Coiled-coil domain-containing protein 85C (Ccdc85c) in Mus musculus

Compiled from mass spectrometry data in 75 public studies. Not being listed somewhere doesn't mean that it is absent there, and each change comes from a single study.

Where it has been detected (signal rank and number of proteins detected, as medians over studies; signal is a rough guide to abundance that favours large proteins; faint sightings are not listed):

* large intestine | #2200 of 7300 (1 study)
* mini-oocytes | #2600 of 6000 (1 study)
* heart | #2600 of 5400 (2 studies, 2100 to 3100)
* full-grown oocytes | #2300 of 4200 (1 study)
* fetal liver HSPCs | #2100 of 3300 (1 study)
* oocytes | #2500 of 4700 (2 studies, 2300 to 2700)
* small intestine | #2900 of 6000 (2 studies, 970 to 4700)
* NIH-3T3 cells | #2900 of 5700 (1 study)
* spinal cord | #2800 of 5400 (2 studies, 1800 to 3900)
* stomach | #3500 of 7400 (2 studies, 3100 to 3900)
* kidney | #3700 of 8200 (2 studies, 1800 to 5600)
* primary neurons | #4100 of 9200 (1 study)
* striatum | #3400 of 6100 (4 studies, 3000 to 4200)
* colon epithelium (Mus musculus with Citrobacter rodentium) | #3500 of 6300 (1 study)
* head | #3400 of 5800 (1 study)
* hypothalamus | #3500 of 6200 (2 studies, 3100 to 3800)
* iKras PDAC cells | #3200 of 5100 (1 study)
* hippocampus | #3400 of 5700 (4 studies, 2200 to 5100)
* posterior presomitic mesoderm | #3900 of 7400 (1 study)
* BV-2 cells | #3900 of 7100 (2 studies, 3200 to 4700)
* CD8+ T cells | #4200 of 7900 (1 study)
* somites | #4100 of 7500 (1 study)
* embryonic stem cells | #3300 of 4900 (3 studies, 3000 to 5000)
* retina | #3700 of 5800 (3 studies, 1300 to 3900)
* gastruloids | #3700 of 5500 (1 study)
* anterior presomitic mesoderm | #4300 of 7500 (1 study)
* cardiac outflow tract | #4000 of 6200 (1 study)
* brain | #4200 of 6900 (13 studies, middle half 3300 to 4800)
* cortical neurons | #4500 of 7700 (2 studies, 4200 to 4800)
* cerebral cortex | #4300 of 6800 (3 studies, 3000 to 4500)
* colon epithelial cells | #4500 of 7300 (2 studies, 3800 to 5100)
* embryo | #4000 of 5700 (1 study)
* thalamus | #5000 of 8800 (1 study)
* hippocampal neurons | #5000 of 8000 (1 study)
* glomeruli | #5600 of 9700 (1 study)
* intestine | #5100 of 7800 (2 studies, 5000 to 5200)
* embryo head | #4900 of 7400 (1 study)
* colon | #5700 of 9400 (2 studies, 5300 to 6200)
* liver | #5500 of 8600 (3 studies, 3000 to 5800)

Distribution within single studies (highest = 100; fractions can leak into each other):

* small intestine 100, kidney 44, large intestine 37, stomach 27, down to heart 14

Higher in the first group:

* CD3/CD28 stimulation for 48 h vs not stimulated, Foxk1 knockout [CD8+ T cells from wild-type mice]: quantified only in KO 48 h (n=4)
* 48 h vs 0 h [mouse embryonic stem cell-derived gastruloids]: 1.9× (n=3)
* 72 h vs 0 h [mouse embryonic stem cell-derived gastruloids]: quantified only in 72 h (n=3)
* 96 h vs 0 h [mouse embryonic stem cell-derived gastruloids]: 1.7× (n=3)
* 120 h vs 0 h [mouse embryonic stem cell-derived gastruloids]: quantified only in 120 h (n=3)
* wild-type Citrobacter rodentium infection vs uninfected [intestinal epithelial cells isolated from the colon of mice]: 1.3× (n=2)
* tirapazamine-resistant subline (kept in 5 µM tirapazamine) vs parental line [mouse MH22a hepatoma cells]: 1.4× (n=3)

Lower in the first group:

* Usp30 knockout vs wild type, both restimulated with anti-CD3 for 4.5 h plus cycloheximide [in vitro activated cytotoxic T lymphocytes from mouse, maintained in IL-2]: 1.7× (n=4)
* Elp3 knockout vs control, both DMSO [mouse EPP2 pancreatic cancer cells with doxycycline-induced Cas9]: 1.7× (n=5)
* Ctu1 knockout vs control, both with 50 nM rapamycin [mouse EPP2 pancreatic cancer cells with doxycycline-induced Cas9]: 1.8× (n=5)
* Elp3 knockout vs control, both with 50 nM rapamycin [mouse EPP2 pancreatic cancer cells with doxycycline-induced Cas9]: 2.1× (n=5)
* 50 nM rapamycin (40 h) vs DMSO in Ctu1 knockout cells [mouse EPP2 pancreatic cancer cells with doxycycline-induced Cas9]: 1.7× (n=5)
* anti-THSD7A IgG vs control IgG, in wild-type mice [isolated glomeruli of mice]: 1.9× (n=7)
* 8F mini-oocytes (day 21) vs in vivo fully grown oocytes [oocyte-like cells (mini-oocytes) induced in culture from mouse embryonic stem cells vs fully grown oocytes collected from ovaries of mice]: 1.8× (n=3)
* postnatal day 10 vs day 5 [oocytes isolated from mouse ovaries]: 1.6× (n=6)
* 24 h 2D culture of primary hepatocytes vs whole liver [primary hepatocytes isolated from liver of adult male C57BL/6NTac mice and 2D-cultured vs liver of adult male C57BL/6NTac mice]: 2.8× (n=8)

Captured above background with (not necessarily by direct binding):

* astrocyte TurboID pull-down vs tdTomato control pull-down, both PBS-injected [streptavidin pull-downs of biotinylated proteins from cortex of adult mice with astrocyte-specific AAV expression]: quantified only in TurboID PBS (n=3)
* anti-Menin pull-down vs control IgG pull-down [cerebral cortex of E18.5 mouse embryos]: quantified only in Menin IP (n=2)
* Myc-BirA*-TRIM67 deltaRING pull-down vs Myc-BirA* alone [streptavidin pull-downs of biotinylated proteins from cultured mouse embryonic cortical neurons]: 2.2× (n=2)
* microcystin-LR beads vs empty beads, double knockout cells [microcystin-LR bead pull-downs from mouse embryonic fibroblasts]: 7.2× (n=3)
* Homer1 intrabody-TurboID vs control TurboID [biotinylated proteins captured from hippocampal CA1 pyramidal neurons of mice]: 3.6× (n=4)
* cilia-targeted BioID2 vs BioID2 alone, both wild type [streptavidin pull-downs from biotin-labelled mouse IMCD3 cells]: 2× (n=6, technical repeats)

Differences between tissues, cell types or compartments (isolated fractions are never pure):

* kidney vs brain [Mus musculus]: 1.7× lower (n=2)
* liver vs brain [Mus musculus]: 1.5× lower (n=2)

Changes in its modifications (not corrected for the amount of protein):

* S247 phosphorylation (E9Q6B2): chronic insulin vs untreated, both insulin-stimulated [mouse 3T3-L1 adipocytes differentiated in culture]: 1.7× higher (n=4)
* S247 phosphorylation (E9Q6B2): dexamethasone vs untreated, both insulin-stimulated [mouse 3T3-L1 adipocytes differentiated in culture]: 1.7× higher (n=4)
* S247 phosphorylation (E9Q6B2): antimycin A vs untreated, both insulin-stimulated [mouse 3T3-L1 adipocytes differentiated in culture]: 1.7× higher (n=4)
* S247 phosphorylation (E9Q6B2): JAK2 V617F vs wild-type JAK2, both untreated [mouse Ba/F3 pro-B cells expressing JAK2]: quantified only in WT untreated (n=4)
* S247 phosphorylation (E9Q6B2): MEK inhibitor vs DMSO [mouse Ba/F3 pro-B cells expressing JAK2 V617F]: quantified only in MEK inhibitor (n=4)